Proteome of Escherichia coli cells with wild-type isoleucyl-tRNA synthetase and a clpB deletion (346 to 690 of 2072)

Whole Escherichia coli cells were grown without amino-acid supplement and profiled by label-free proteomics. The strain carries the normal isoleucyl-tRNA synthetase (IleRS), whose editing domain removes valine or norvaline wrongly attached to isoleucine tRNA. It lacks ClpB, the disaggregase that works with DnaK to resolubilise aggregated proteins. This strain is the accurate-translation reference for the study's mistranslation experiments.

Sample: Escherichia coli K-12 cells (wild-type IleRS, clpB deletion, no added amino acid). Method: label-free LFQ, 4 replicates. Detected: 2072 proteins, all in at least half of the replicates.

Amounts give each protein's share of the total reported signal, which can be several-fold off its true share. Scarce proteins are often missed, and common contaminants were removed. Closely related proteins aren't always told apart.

  yebC – Probable transcriptional regulatory protein YebC	0.059%
  mlaC – Intermembrane phospholipid transport system binding protein MlaC	0.058%
  lon – Lon protease	0.058%
  ftsN – Cell division protein FtsN	0.058%
  glnH – Glutamine-binding periplasmic protein	0.058%
  argS – Arginine--tRNA ligase	0.058%
  glf – UDP-galactopyranose mutase	0.058%
  gabD – Succinate-semialdehyde dehydrogenase [NADP(+)] GabD	0.058%
  eda – KHG/KDPG aldolase	0.058%
  hemX – Protein HemX	0.058%
  rplW – Large ribosomal subunit protein uL23	0.057%
  rpsN – Small ribosomal subunit protein uS14	0.057%
  gatZ – D-tagatose-1,6-bisphosphate aldolase subunit GatZ	0.057%
  cydA – Cytochrome bd-I ubiquinol oxidase subunit 1	0.057%
  hisC – Histidinol-phosphate aminotransferase	0.057%
  trpS – Tryptophan--tRNA ligase	0.056%
  glmM – Phosphoglucosamine mutase	0.056%
  mrcB – Penicillin-binding protein 1B	0.056%
  bfr – Bacterioferritin	0.056%
  malE – Maltose/maltodextrin-binding periplasmic protein	0.056%
  slyB – Outer membrane lipoprotein SlyB	0.055%
  gltI – Glutamate/aspartate import solute-binding protein	0.055%
  gabT – 4-aminobutyrate aminotransferase GabT	0.055%
  accB – Biotin carboxyl carrier protein of acetyl-CoA carboxylase	0.055%
  dksA – RNA polymerase-binding transcription factor DksA	0.055%
  rnc – Ribonuclease 3	0.054%
  recA – Protein RecA	0.054%
  glgP – Glycogen phosphorylase	0.054%
  ychF – Ribosome-binding ATPase YchF	0.054%
  argD – Acetylornithine/succinyldiaminopimelate aminotransferase	0.054%
  hisH – Imidazole glycerol phosphate synthase subunit HisH	0.054%
  entE – Enterobactin synthase component E	0.053%
  ffh – Signal recognition particle protein	0.053%
  rpoZ – DNA-directed RNA polymerase subunit omega	0.053%
  pepA – Cytosol aminopeptidase	0.053%
  crp – DNA-binding transcriptional dual regulator CRP	0.053%
  queA – S-adenosylmethionine:tRNA ribosyltransferase-isomerase	0.053%
  sthA – Soluble pyridine nucleotide transhydrogenase	0.052%
  pgl – 6-phosphogluconolactonase	0.052%
  nuoF – NADH-quinone oxidoreductase subunit F	0.052%
  ggt – Glutathione hydrolase proenzyme	0.052%
  accC – Biotin carboxylase	0.052%
  yaeH – UPF0325 protein YaeH	0.051%
  degQ – Periplasmic pH-dependent serine endoprotease DegQ	0.051%
  ydiJ – D-2-hydroxyglutarate dehydrogenase	0.051%
  purD – Phosphoribosylamine--glycine ligase	0.05%
  sdhB – Succinate dehydrogenase iron-sulfur subunit	0.05%
  prfB – Peptide chain release factor RF2	0.05%
  yggE – Uncharacterized protein YggE	0.05%
  nagD – Ribonucleotide monophosphatase NagD	0.05%
  grxB – Glutaredoxin 2	0.049%
  gstA – Glutathione S-transferase GstA	0.049%
  mfd – Transcription-repair-coupling factor	0.049%
  accD – Acetyl-coenzyme A carboxylase carboxyl transferase subunit beta	0.049%
  rpiA – Ribose-5-phosphate isomerase A	0.049%
  rnr – Ribonuclease R	0.049%
  galM – Aldose 1-epimerase	0.049%
  rfbA – Glucose-1-phosphate thymidylyltransferase 1	0.048%
  ybaY – Uncharacterized lipoprotein YbaY	0.048%
  cyoB – Cytochrome bo(3) ubiquinol oxidase subunit 1	0.048%
  ppk – Polyphosphate kinase	0.048%
  hflC – Modulator of FtsH protease HflC	0.048%
  btuB – Vitamin B12 transporter BtuB	0.048%
  entA – 2,3-dihydro-2,3-dihydroxybenzoate dehydrogenase	0.048%
  ybaB – Nucleoid-associated protein YbaB	0.048%
  rodZ – Cytoskeleton protein RodZ	0.047%
  lpoA – Penicillin-binding protein activator LpoA	0.047%
  lepA – Elongation factor 4	0.047%
  ybiB – Uncharacterized protein YbiB	0.047%
  menB – 1,4-dihydroxy-2-naphthoyl-CoA synthase	0.047%
  atpE – ATP synthase subunit c	0.047%
  ydcL – Uncharacterized lipoprotein YdcL	0.047%
  deoC – Deoxyribose-phosphate aldolase	0.047%
  minD – Septum site-determining protein MinD	0.046%
  deaD – ATP-dependent RNA helicase DeaD	0.046%
  glpQ – Glycerophosphodiester phosphodiesterase, periplasmic	0.046%
  aroA – 3-phosphoshikimate 1-carboxyvinyltransferase	0.046%
  pckA – Phosphoenolpyruvate carboxykinase (ATP)	0.046%
  glmS – Glutamine--fructose-6-phosphate aminotransferase [isomerizing]	0.046%
  rhlB – ATP-dependent RNA helicase RhlB	0.046%
  gcd – Quinoprotein glucose dehydrogenase	0.046%
  ompF – Outer membrane porin F	0.045%
  metB – Cystathionine gamma-synthase	0.045%
  trpGD – Bifunctional protein TrpGD	0.045%
  acrA – Multidrug efflux pump subunit AcrA	0.045%
  ndh – Type II NADH:quinone oxidoreductase	0.045%
  nfuA – Fe/S biogenesis protein NfuA	0.045%
  bglA – 6-phospho-beta-glucosidase BglA	0.044%
  dcrB – Inner membrane lipoprotein DcrB	0.044%
  purE – N5-carboxyaminoimidazole ribonucleotide mutase	0.044%
  yidC – Membrane protein insertase YidC	0.044%
  ivy – Inhibitor of vertebrate lysozyme	0.043%
  ptsP – Phosphoenolpyruvate-dependent phosphotransferase system	0.043%
  infA – Translation initiation factor IF-1	0.043%
  wzzB – Chain length determinant protein	0.043%
  exbB – Biopolymer transport protein ExbB	0.043%
  aroF – Phospho-2-dehydro-3-deoxyheptonate aldolase, Tyr-sensitive	0.043%
  metL – Bifunctional aspartokinase/homoserine dehydrogenase 2	0.043%
  fabF – 3-oxoacyl-[acyl-carrier-protein] synthase 2	0.043%
  pyrF – Orotidine 5'-phosphate decarboxylase	0.043%
  argA – Amino-acid acetyltransferase	0.042%
  glmU – Bifunctional protein GlmU	0.042%
  murA – UDP-N-acetylglucosamine 1-carboxyvinyltransferase	0.042%
  cysM – Cysteine synthase B	0.042%
  pepT – Peptidase T	0.042%
  msrC – Free methionine-R-sulfoxide reductase	0.041%
  hisG – ATP phosphoribosyltransferase	0.041%
  rapA – RNA polymerase-associated protein RapA	0.041%
  purU – Formyltetrahydrofolate deformylase	0.041%
  pdxJ – Pyridoxine 5'-phosphate synthase	0.041%
  der – GTPase Der	0.04%
  proC – Pyrroline-5-carboxylate reductase	0.04%
  maeA – NAD-dependent malic enzyme	0.04%
  ltaE – Low specificity L-threonine aldolase	0.04%
  pncB – Nicotinate phosphoribosyltransferase	0.04%
  kgtP – Alpha-ketoglutarate permease	0.04%
  yibN – Uncharacterized protein YibN	0.04%
  phoP – Transcriptional regulatory protein PhoP	0.04%
  cpxR – Transcriptional regulatory protein CpxR	0.039%
  pmbA – Metalloprotease PmbA	0.039%
  ybeD – UPF0250 protein YbeD	0.039%
  rcsB – Transcriptional regulatory protein RcsB	0.039%
  hldE – Bifunctional protein HldE	0.039%
  fabZ – 3-hydroxyacyl-[acyl-carrier-protein] dehydratase FabZ	0.039%
  yghU – Disulfide-bond oxidoreductase YghU	0.039%
  rraB – Regulator of ribonuclease activity B	0.039%
  ybhC – Putative acyl-CoA thioester hydrolase YbhC	0.039%
  amn – AMP nucleosidase	0.039%
  yahO – Uncharacterized protein YahO	0.039%
  nagC – DNA-binding transcriptional dual regulator NagC	0.039%
  ynhG – Probable L,D-transpeptidase YnhG	0.038%
  nlpA – Lipoprotein 28	0.038%
  ftsA – Cell division protein FtsA	0.038%
  ftnA – Bacterial non-heme ferritin	0.038%
  cfa – Cyclopropane-fatty-acyl-phospholipid synthase	0.038%
  pheA – Bifunctional chorismate mutase/prephenate dehydratase	0.038%
  acuI – Probable acrylyl-CoA reductase AcuI	0.038%
  rbbA – Ribosome-associated ATPase	0.038%
  yehZ – Glycine betaine-binding protein YehZ	0.037%
  hflX – GTPase HflX	0.037%
  rbfA – 30S ribosome-binding factor	0.037%
  manZ – PTS system mannose-specific EIID component	0.037%
  ahpF – Alkyl hydroperoxide reductase subunit F	0.037%
  narL – Nitrate/nitrite response regulator protein NarL	0.037%
  clpA – ATP-dependent Clp protease ATP-binding subunit ClpA	0.037%
  gsiB – Glutathione-binding protein GsiB	0.037%
  plsB – Glycerol-3-phosphate acyltransferase	0.037%
  otsA – Trehalose-6-phosphate synthase	0.036%
  dolP – Outer membrane lipoprotein DolP	0.036%
  manA – Mannose-6-phosphate isomerase	0.036%
  pfkA – ATP-dependent 6-phosphofructokinase isozyme 1	0.036%
  apt – Adenine phosphoribosyltransferase	0.036%
  ydhR – Putative monooxygenase YdhR	0.036%
  cnoX – Chaperedoxin	0.036%
  ilvH – Acetolactate synthase isozyme 3 small subunit	0.036%
  stpA – DNA-binding protein StpA	0.036%
  deoB – Phosphopentomutase	0.036%
  yiaF – Uncharacterized protein YiaF	0.036%
  ghrA – Glyoxylate/hydroxypyruvate reductase A	0.036%
  elbB – Glyoxalase ElbB	0.036%
  tmaR – Pole-localizer protein TmaR	0.036%
  dapA – 4-hydroxy-tetrahydrodipicolinate synthase	0.036%
  xerC – Tyrosine recombinase XerC	0.036%
  map – Methionine aminopeptidase	0.036%
  atpF – ATP synthase subunit b	0.036%
  hisB – Histidine biosynthesis bifunctional protein HisB	0.035%
  lpoB – Penicillin-binding protein activator LpoB	0.035%
  nadE – NH(3)-dependent NAD(+) synthetase	0.035%
  gmhA – Phosphoheptose isomerase	0.035%
  dnaJ – Chaperone protein DnaJ	0.035%
  pyrG – CTP synthase	0.035%
  rplY – Large ribosomal subunit protein bL25	0.035%
  crl – Sigma factor-binding protein Crl	0.035%
  ackA – Acetate kinase	0.035%
  trhP – tRNA hydroxylation protein P	0.035%
  hdhA – 7alpha-hydroxysteroid dehydrogenase	0.035%
  exbD – Biopolymer transport protein ExbD	0.034%
  osmE – Osmotically-inducible putative lipoprotein OsmE	0.034%
  yfgM – Ancillary SecYEG translocon subunit	0.034%
  metC – Cystathionine beta-lyase MetC	0.034%
  ugpB – sn-glycerol-3-phosphate-binding periplasmic protein UgpB	0.034%
  yjgR – Uncharacterized protein YjgR	0.034%
  bglX – Periplasmic beta-glucosidase	0.034%
  aroB – 3-dehydroquinate synthase	0.034%
  artJ – ABC transporter arginine-binding protein 1	0.034%
  pdxH – Pyridoxine/pyridoxamine 5'-phosphate oxidase	0.034%
  prfC – Peptide chain release factor RF3	0.034%
  glcB – Malate synthase G	0.034%
  ompR – DNA-binding dual transcriptional regulator OmpR	0.034%
  rplX – Large ribosomal subunit protein uL24	0.034%
  mglB – D-galactose/methyl-galactoside binding periplasmic protein MglB	0.034%
  sohB – Probable protease SohB	0.033%
  suhB – Nus factor SuhB	0.033%
  panC – Pantothenate synthetase	0.033%
  slt – Soluble lytic murein transglycosylase	0.033%
  purF – Amidophosphoribosyltransferase	0.033%
  sodB – Superoxide dismutase [Fe]	0.033%
  ybeZ – PhoH-like protein	0.033%
  rpsO – Small ribosomal subunit protein uS15	0.033%
  sufC – Probable ATP-dependent transporter SufC	0.033%
  ubiK – Ubiquinone biosynthesis accessory factor UbiK	0.033%
  ybiT – Probable ATP-binding protein YbiT	0.033%
  hemB – Delta-aminolevulinic acid dehydratase	0.033%
  yicC – Endoribonuclease YicC	0.032%
  hsdM – Type I restriction enzyme EcoKI methylase subunit	0.032%
  ispG – 4-hydroxy-3-methylbut-2-en-1-yl diphosphate synthase (flavodoxin)	0.032%
  gor – Glutathione reductase	0.032%
  feoB – Fe(2+) transporter FeoB	0.032%
  pfkB – ATP-dependent 6-phosphofructokinase isozyme 2	0.032%
  codB – Cytosine permease	0.032%
  dppD – Dipeptide transport ATP-binding protein DppD	0.032%
  fbp – Fructose-1,6-bisphosphatase class 1	0.032%
  nusB – Transcription antitermination protein NusB	0.031%
  rpoE – ECF RNA polymerase sigma-E factor	0.031%
  modA – Molybdate-binding protein ModA	0.031%
  proA – Gamma-glutamyl phosphate reductase	0.031%
  xthA – Exodeoxyribonuclease III	0.031%
  cysA – Sulfate/thiosulfate import ATP-binding protein CysA	0.031%
  cat – Chloramphenicol acetyltransferase	0.031%
  proB – Glutamate 5-kinase	0.031%
  sspA – Stringent starvation protein A	0.03%
  leuB – 3-isopropylmalate dehydrogenase	0.03%
  psd – Phosphatidylserine decarboxylase proenzyme	0.03%
  acs – Acetyl-coenzyme A synthetase	0.03%
  ftsE – Cell division ATP-binding protein FtsE	0.03%
  yebF – Protein YebF	0.03%
  tamB – Translocation and assembly module subunit TamB	0.03%
  agp – Glucose-1-phosphatase	0.03%
  argC – N-acetyl-gamma-glutamyl-phosphate reductase	0.03%
  yeeN – Probable transcriptional regulatory protein YeeN	0.03%
  yajO – 1-deoxyxylulose-5-phosphate synthase YajO	0.03%
  purR – HTH-type transcriptional repressor PurR	0.03%
  yajG – Uncharacterized lipoprotein YajG	0.03%
  livK – Leucine-specific-binding protein	0.03%
  gnsB – Protein GnsB	0.03%
  rlmI – Ribosomal RNA large subunit methyltransferase I	0.03%
  galF – UTP--glucose-1-phosphate uridylyltransferase	0.03%
  selB – Selenocysteine-specific elongation factor	0.03%
  solA – N-methyl-L-tryptophan oxidase	0.029%
  fhuE – Hydroxamate siderophore receptor FhuE	0.029%
  ftsY – Signal recognition particle receptor FtsY	0.029%
  ygiN – Probable quinol monooxygenase YgiN	0.029%
  glk – Glucokinase	0.029%
  yciI – Protein YciI	0.029%
  udp – Uridine phosphorylase	0.029%
  ppnN – Pyrimidine/purine nucleotide 5'-monophosphate nucleosidase	0.029%
  ribC – Riboflavin synthase	0.029%
  deoA – Thymidine phosphorylase	0.029%
  yihD – Protein YihD	0.029%
  treA – Periplasmic trehalase	0.029%
  hisA – 1-(5-phosphoribosyl)-5-[(5-phosphoribosylamino)methylideneamino] imidazole-4-carboxamide isomerase	0.028%
  lepB – Signal peptidase I	0.028%
  mdtE – Multidrug resistance protein MdtE	0.028%
  ybjP – Uncharacterized lipoprotein YbjP	0.028%
  cysH – Phosphoadenosine 5'-phosphosulfate reductase	0.028%
  ppiB – Peptidyl-prolyl cis-trans isomerase B	0.028%
  yrdA – Protein YrdA	0.028%
  patA – Putrescine aminotransferase	0.028%
  uvrA – UvrABC system protein A	0.028%
  nuoB – NADH-quinone oxidoreductase subunit B	0.028%
  argE – Acetylornithine deacetylase	0.028%
  mtlD – Mannitol-1-phosphate 5-dehydrogenase	0.028%
  yfeX – Dye-decolorizing peroxidase YfeX	0.028%
  fabH – Beta-ketoacyl-[acyl-carrier-protein] synthase III	0.028%
  yfiF – Uncharacterized tRNA/rRNA methyltransferase YfiF	0.027%
  pqqL – Probable zinc protease PqqL	0.027%
  yccU – Uncharacterized protein YccU	0.027%
  proQ – RNA chaperone ProQ	0.027%
  yhhX – Uncharacterized oxidoreductase YhhX	0.027%
  pepQ – Xaa-Pro dipeptidase	0.027%
  dnaN – Beta sliding clamp	0.027%
  msbA – ATP-dependent lipid A-core flippase	0.027%
  hrpA – ATP-dependent RNA helicase HrpA	0.027%
  dkgA – Methylglyoxal reductase DkgA	0.027%
  eptC – Phosphoethanolamine transferase EptC	0.027%
  gadA – Glutamate decarboxylase alpha	0.027%
  cusC – Cation efflux system protein CusC	0.027%
  rpmA – Large ribosomal subunit protein bL27	0.026%
  yhiI – Uncharacterized protein YhiI	0.026%
  rcsD – Phosphotransferase RcsD	0.026%
  cueO – Multicopper oxidase CueO	0.026%
  atpH – ATP synthase subunit delta	0.026%
  ygiF – Inorganic triphosphatase	0.026%
  fumC – Fumarate hydratase class II	0.025%
  yciE – Protein YciE	0.025%
  bamB – Outer membrane protein assembly factor BamB	0.025%
  ymdB – O-acetyl-ADP-ribose deacetylase	0.025%
  rlpA – Endolytic peptidoglycan transglycosylase RlpA	0.025%
  chrR – Quinone reductase	0.025%
  seqA – Negative modulator of initiation of replication	0.025%
  pth – Peptidyl-tRNA hydrolase	0.025%
  gstB – Glutathione S-transferase GstB	0.025%
  tldD – Metalloprotease TldD	0.025%
  yjbR – Uncharacterized protein YjbR	0.025%
  ycdY – Chaperone protein YcdY	0.025%
  metAS – Homoserine O-succinyltransferase	0.025%
  grxC – Glutaredoxin 3	0.025%
  parC – DNA topoisomerase 4 subunit A	0.024%
  gntR – HTH-type transcriptional regulator GntR	0.024%
  ydbK – Probable pyruvate-flavodoxin oxidoreductase	0.024%
  rpe – Ribulose-phosphate 3-epimerase	0.024%
  deoD – Purine nucleoside phosphorylase DeoD-type	0.024%
  ghrB – Glyoxylate/hydroxypyruvate reductase B	0.024%
  ilvD – Dihydroxy-acid dehydratase	0.024%
  ubiE – Ubiquinone/menaquinone biosynthesis C-methyltransferase UbiE	0.024%
  yheS – Probable ATP-binding protein YheS	0.024%
  mscK – Mechanosensitive channel MscK	0.024%
  hisI – Histidine biosynthesis bifunctional protein HisIE	0.024%
  pdxB – Erythronate-4-phosphate dehydrogenase	0.024%
  ycaO – Ribosomal protein S12 methylthiotransferase accessory factor YcaO	0.024%
  miaB – tRNA-2-methylthio-N(6)-dimethylallyladenosine synthase	0.024%
  wbbI – Beta-1,6-galactofuranosyltransferase WbbI	0.024%
  engB – Probable GTP-binding protein EngB	0.024%
  tsx – Nucleoside-specific channel-forming protein Tsx	0.024%
  gshA – Glutamate--cysteine ligase	0.024%
  hemE – Uroporphyrinogen decarboxylase	0.024%
  ompC – Outer membrane porin C	0.024%
  aroP – Aromatic amino acid transport protein AroP	0.024%
  cbpA – Curved DNA-binding protein	0.024%
  yceD – Large ribosomal RNA subunit accumulation protein YceD	0.024%
  loiP – Metalloprotease LoiP	0.024%
  cycA – D-serine/D-alanine/glycine transporter	0.023%
  rluB – Ribosomal large subunit pseudouridine synthase B	0.023%
  gcvT – Aminomethyltransferase	0.023%
  selD – Selenide, water dikinase	0.023%
  mrcA – Penicillin-binding protein 1A	0.023%
  sbp – Sulfate-binding protein	0.023%
  yoaB – RutC family protein YoaB	0.023%
  mtlA – PTS system mannitol-specific EIICBA component	0.023%
  yjeI – Uncharacterized protein YjeI	0.023%
  panB – 3-methyl-2-oxobutanoate hydroxymethyltransferase	0.022%
  nadA – Quinolinate synthase	0.022%
  thiI – tRNA sulfurtransferase	0.022%
  dxs – 1-deoxy-D-xylulose-5-phosphate synthase	0.022%
  glsA1 – Glutaminase 1	0.022%
  hscA – Chaperone protein HscA	0.022%
  ptrA – Protease 3	0.022%
  cmk – Cytidylate kinase	0.022%
  mscL – Large-conductance mechanosensitive channel	0.022%
  kdgR – HTH-type transcriptional regulator KdgR	0.022%
  glgA – Glycogen synthase	0.022%
  kdsB – 3-deoxy-manno-octulosonate cytidylyltransferase	0.022%
  moaB – Molybdenum cofactor biosynthesis protein B	0.022%
  rraA – Regulator of ribonuclease activity A	0.022%
  ssb – Single-stranded DNA-binding protein	0.022%